## Cyclo(His-Pro)

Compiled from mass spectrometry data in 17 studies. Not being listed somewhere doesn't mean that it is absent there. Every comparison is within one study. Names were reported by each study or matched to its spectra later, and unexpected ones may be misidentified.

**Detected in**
- urine (Homo sapiens) [2 studies]
- feces (Homo sapiens) [2 studies]
- cecal contents (Mus musculus) [2 studies]
- cultured cells (Amycolatopsis japonicum) [1 study]
- cultured cells (Bacteria) [1 study]
- cultured cells (Burkholderia thailandensis) [1 study]
- cultured cells (Escherichia coli) [1 study]
- A549 cells (Homo sapiens with Rickettsia parkeri) [1 study]
- cultured cells (Lacticaseibacillus casei) [1 study]
- cecum (Mus musculus with Escherichia coli) [1 study]
- cecum (Mus musculus) [1 study]
- cecal contents (Mus musculus with Eggerthella lenta) [1 study]
- large intestine contents (Mus musculus) [1 study]
- large intestine contents (Mus musculus with Eggerthella lenta) [1 study]
- small intestine contents (Mus musculus) [1 study]
- small intestine contents (Mus musculus with Eggerthella lenta) [1 study]
- stomach contents (Mus musculus) [1 study]
- proximal small intestine contents (Mus musculus) [1 study]
- mid small intestine contents (Mus musculus) [1 study]
- distal small intestine contents (Mus musculus) [1 study]
- colon contents (Mus musculus) [1 study]
- cultured cells (Pseudomonas aeruginosa) [1 study]
- cultured cells (Streptomyces sp.) [1 study]

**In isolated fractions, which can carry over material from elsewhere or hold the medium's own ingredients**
- cultured cells, culture medium (Staphylococcus aureus) [1 study]
- culture medium (microbial community with Mus musculus) [1 study]

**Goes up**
- amoxicillin vs vehicle [luminal contents of the cecum of C57BL/6 mice]: 5-fold (n=6)
- amoxicillin vs vehicle [luminal contents of the colon of C57BL/6 mice]: 3.9-fold (n=5)
- amoxicillin vs vehicle [luminal contents of the distal small intestine of C57BL/6 mice]: 3.8-fold (n=6)